# DYNLT3 (Dynein light chain Tctex-type 3), Homo sapiens (entries 1 to 166 of 333)

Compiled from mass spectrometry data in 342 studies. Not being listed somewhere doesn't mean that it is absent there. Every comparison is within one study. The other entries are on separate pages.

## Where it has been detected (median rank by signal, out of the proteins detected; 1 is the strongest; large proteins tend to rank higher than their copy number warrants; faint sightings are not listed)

parietal cortex; no. 750 of 3700 (1 study)
medulla oblongata; no. 690 of 2900 (1 study)
paraganglioma; no. 760 of 3500 (1 study)
temporal lobe; no. 830 of 3800 (1 study)
colorectal cancer organoid cells; no. 930 of 4700 (2 studies, 580 to 1300)
microglia; no. 1400 of 7200 (1 study)
occipital cortex; no. 1000 of 3800 (1 study)
thoracic aorta; no. 1300 of 6800 (1 study)
NCI-H1975 cells; no. 1500 of 7900 (1 study)
menstrual blood-derived mesenchymal stem cells; no. 600 of 1300 (1 study)
dental pulp stem cells; no. 1200 of 4400 (1 study)
adrenal gland; no. 1000 of 3600 (1 study)
melanoma cells; no. 1500 of 7400 (1 study)
sperm; no. 1300 of 5000 (3 studies, 1100 to 3300)
left ventricle myocardium; no. 980 of 2700 (1 study)
HEK293T cells (Homo sapiens with Severe acute respiratory syndrome coronavirus 2); no. 1400 of 5200 (1 study)
substantia nigra; no. 1200 of 3200 (2 studies, 450 to 1900)
organotypic epidermis; no. 1700 of 6700 (1 study)
retina; no. 1400 of 4100 (2 studies, 1300 to 1400)
adrenal medulla; no. 1100 of 2400 (1 study)
dorsolateral prefrontal cortex; no. 1200 of 2800 (1 study)
LM3 cells; no. 1600 of 5300 (1 study)
A549-ACE2 cells (Homo sapiens with Severe acute respiratory syndrome coronavirus 2); no. 1700 of 5700 (1 study)
telencephalic organoids; no. 1700 of 5900 (1 study)
SK-MEL-147 cells; no. 2100 of 8000 (1 study)
KGN cells; no. 1500 of 4100 (3 studies, 1200 to 1700)
endometrium; no. 1500 of 4000 (1 study)
lentoid bodies; no. 2200 of 8700 (1 study)
seminal vesicle; no. 1000 of 1800 (1 study)
A549-ACE2 cells; no. 1800 of 5700 (1 study)
memory T cells; no. 1800 of 5500 (1 study)
tonsil; no. 1100 of 2200 (1 study)
A549-ACE2 cells (Homo sapiens with Severe acute respiratory syndrome-related coronavirus); no. 1800 of 5700 (1 study)
patient-derived tumoroids; no. 2000 of 6600 (1 study)
right ventricle myocardium; no. 1300 of 2600 (1 study)
hippocampal graft (Homo sapiens with Mus musculus); no. 2100 of 7600 (1 study)
brain; no. 1600 of 4300 (2 studies, 1400 to 1800)
HFF-1 cells (Homo sapiens with Monkeypox virus); no. 1400 of 3000 (1 study)
cerebral cortex; no. 1800 of 5200 (2 studies, 1600 to 2100)
meningioma; no. 1200 of 2100 (1 study)
MFM223 and MDA-MB-231 cells; no. 2200 of 6900 (1 study)
PC-3 cells; no. 2200 of 7500 (3 studies, 1700 to 2500)
meninges; no. 1300 of 2400 (1 study)
meibomian gland carcinoma cells; no. 1600 of 3800 (1 study)
right atrial appendage; no. 1600 of 3900 (1 study)
articular chondrocytes; no. 2300 of 7200 (1 study)
urinary bladder; no. 1800 of 4600 (1 study)
cultured adipocytes; no. 2100 of 6000 (1 study)
anus; no. 1400 of 2600 (1 study)
gingival fibroblasts (Homo sapiens with Human alphaherpesvirus 1); no. 2000 of 5200 (1 study)
high-grade glioma; no. 1900 of 4600 (1 study)
pancreatic ductal adenocarcinoma xenograft (Homo sapiens with Mus musculus); no. 1500 of 2800 (1 study)
H1975 cells; no. 1500 of 3000 (1 study)
HFF-1 cells; no. 1800 of 4000 (3 studies, 1400 to 5500)
white matter; no. 1700 of 3600 (3 studies, 950 to 2900)
bone marrow mesenchymal progenitor cells; no. 1600 of 3500 (1 study)
aortic valve; no. 1700 of 3800 (1 study)
U-87 MG cells; no. 2400 of 7400 (3 studies, 1800 to 3900)
dermal fibroblasts; no. 2200 of 5700 (5 studies, 1800 to 3400)
LS1034 cells; no. 2600 of 7900 (1 study)
coronary artery endothelial cells; no. 2000 of 4700 (3 studies, 1400 to 2500)
tumor interstitial fluid; no. 1400 of 2200 (1 study)
brainstem; no. 1900 of 4000 (1 study)
monocyte-derived macrophages; no. 2200 of 5700 (3 studies, 2000 to 3600)
SK-MEL-2 cells; no. 2400 of 6600 (1 study)
naive T cells; no. 2200 of 5400 (1 study)
Tig120 fibroblasts; no. 1800 of 3500 (1 study)
hESC-derived organoids; no. 2500 of 7200 (1 study)
ovary; no. 1800 of 3600 (2 studies, 1500 to 2100)
MM.1S cells; no. 2200 of 5400 (3 studies, 1500 to 2600)
PSN1 cells; no. 2900 of 8900 (1 study)
head and neck squamous cell carcinoma tumor; no. 3000 of 9200 (1 study)
MCF7 cells; no. 2300 of 5500 (8 studies, middle half 2000 to 3900)
lung; no. 1800 of 3400 (5 studies, 1300 to 3700)
femoral artery; no. 1900 of 3600 (1 study)
iris; no. 1600 of 2800 (1 study)
GAMG cells; no. 2600 of 7000 (2 studies, 2000 to 3300)
colorectal tumor; no. 3200 of 10000 (1 study)
amnion; no. 1500 of 2100 (1 study)
hTERT RPE-1 cells; no. 2500 of 6100 (2 studies, 2200 to 2800)
patient-derived glioblastoma cells; no. 2100 of 4100 (1 study)
HUVEC-CS cells; no. 2500 of 5900 (1 study)
skin organoid epidermis; no. 2700 of 7100 (1 study)
MDA-MB-231 cells; no. 2300 of 4900 (11 studies, middle half 1500 to 3300)
DLD-1 cells; no. 2600 of 6400 (4 studies, 2300 to 4400)
iPSC-derived macrophages; no. 2000 of 3700 (1 study)
HMy2.C1R cells; no. 2900 of 7700 (1 study)
SK-MEL-28 cells; no. 3400 of 11000 (1 study)
DKFZ-BT40 cells; no. 2500 of 5600 (1 study)
iPSC-derived microglia; no. 2400 of 5000 (2 studies, 1400 to 3400)
frontal cortex; no. 2100 of 3900 (4 studies, 980 to 2300)
NCI-H2030 cells; no. 2500 of 5600 (2 studies, 1900 to 3200)
skin; no. 2200 of 4300 (4 studies, 1300 to 3500)
dentate gyrus; no. 2400 of 4900 (1 study)
monocyte-derived mature dendritic cells (Homo sapiens with Human alphaherpesvirus 2); no. 2100 of 3900 (1 study)
left atrium; no. 2500 of 5300 (1 study)
mesenchymal stem cells; no. 2000 of 3300 (3 studies, 900 to 5200)
myotubes; no. 2400 of 4800 (1 study)
intestinal epithelial cell monolayers; no. 2500 of 5500 (1 study)
SK-HEP-1 cells; no. 2100 of 3600 (1 study)
U251 cells; no. 2600 of 5400 (3 studies, 1900 to 5300)
DKFZ-BT66 cells; no. 2600 of 5700 (1 study)
monocyte-derived mature dendritic cells (Homo sapiens with Human alphaherpesvirus 1); no. 2200 of 3900 (1 study)
cerebellum; no. 2100 of 3800 (3 studies, 830 to 2200)
foreskin fibroblasts; no. 2200 of 3900 (2 studies, 1500 to 2800)
mature monocyte-derived dendritic cells (Homo sapiens with human herpesvirus 1); no. 2200 of 3800 (1 study)
OCI-AML3 cells; no. 2300 of 4100 (1 study)
lung tumor; no. 2300 of 4100 (2 studies, 2100 to 2500)
myocardium; no. 2800 of 6000 (1 study)
BLM cells; no. 3100 of 7700 (1 study)
jejunal enteroids; no. 2900 of 6700 (1 study)
granulosa cells; no. 2400 of 4600 (3 studies, 880 to 2700)
kidney cortex; no. 2000 of 3100 (1 study)
left ventricle; no. 2900 of 6200 (3 studies, 2500 to 3000)
lung microvascular endothelial cells; no. 2500 of 4600 (1 study)
Huh7 xenograft tumor (Homo sapiens with Mus musculus); no. 2400 of 4400 (1 study)
iPSC-derived neurons; no. 3200 of 7500 (2 studies, 3100 to 3300)
myoblasts; no. 2100 of 3400 (1 study)
SaOS-2 cells; no. 3100 of 7000 (1 study)
iPSC-derived midbrain dopaminergic neurons; no. 3000 of 6800 (2 studies, 1900 to 4200)
bone marrow mesenchymal stromal cells; no. 2900 of 5800 (1 study)
glioblastoma stem cells; no. 2200 of 3400 (1 study)
anterior lens capsule; no. 2800 of 5500 (1 study)
keratinocytes; no. 2300 of 3800 (2 studies, 2200 to 2500)
NCI-H660 cells; no. 3700 of 9500 (1 study)
pancreatic cancer cell lines; no. 2200 of 3500 (1 study)
T cells; no. 2400 of 4000 (1 study)
Ishikawa cells; no. 2400 of 3900 (1 study)
Caco-2 cells; no. 2800 of 5500 (2 studies, 1500 to 4200)
right atrium; no. 2800 of 5300 (1 study)
HSB-2 cells; no. 2200 of 3300 (1 study)
pancreatic duct-like organoids; no. 2800 of 5200 (2 studies, 2700 to 2900)
mobilized peripheral blood CD34+ cells; no. 3600 of 8300 (1 study)
SW48 cells; no. 2300 of 3400 (1 study)
skin fibroblasts; no. 3400 of 7300 (2 studies, 1200 to 5500)
PANC-1 cells; no. 3500 of 7800 (3 studies, 2300 to 3600)
THP-1 macrophages; no. 2900 of 5500 (3 studies, 2600 to 3500)
monocyte-derived mature dendritic cells; no. 2500 of 3800 (1 study)
U2OS cells; no. 3200 of 6400 (7 studies, 1200 to 4600)
WM239A cells; no. 3400 of 7200 (1 study)
mature monocyte-derived dendritic cells (Homo sapiens with human herpesvirus 2); no. 2500 of 3800 (1 study)
HT-1080 cells; no. 3300 of 6600 (2 studies, 1200 to 5400)
placenta barrier model; no. 3400 of 7000 (1 study)
HEK293T cells; no. 3300 of 6400 (10 studies, middle half 2600 to 3700)
H4 cells; no. 3000 of 5100 (1 study)
liver; no. 2900 of 4900 (6 studies, 1900 to 4000)
AMO-1 cells; no. 3000 of 5300 (1 study)
cardiac organoids; no. 3400 of 6600 (1 study)
premotor cortex; no. 2600 of 3700 (1 study)
LX-2 cells; no. 3600 of 7300 (2 studies, 3100 to 4200)
glioma stem cells; no. 3100 of 5300 (2 studies, 2500 to 3700)
pancreatic tumor; no. 3900 of 8200 (2 studies, 3100 to 4700)
pancreatic stellate cells; no. 2800 of 4200 (1 study)
synovial fibroblasts; no. 3300 of 6000 (1 study)
leukemic stem/progenitor cells; no. 3800 of 7800 (1 study)
mesangial cells; no. 3600 of 6800 (1 study)
LNCaP cells; no. 3500 of 6500 (4 studies, 1900 to 4200)
peripheral blood leukocytes; no. 2800 of 4100 (1 study)
iPSC-derived cardiomyocytes; no. 3600 of 6500 (1 study)
THP-1 cells; no. 3100 of 5000 (2 studies, 2600 to 3600)
RKO cells; no. 3600 of 6700 (2 studies, 2300 to 5000)
CD4+CCR6+ T cells; no. 3200 of 5000 (1 study)
craniopharyngioma; no. 3300 of 5300 (1 study)
MDA-MB-468 cells; no. 4700 of 11000 (1 study)
LS180 cells; no. 4700 of 11000 (1 study)
mammary epithelial and breast cancer cell lines; no. 3000 of 4300 (1 study)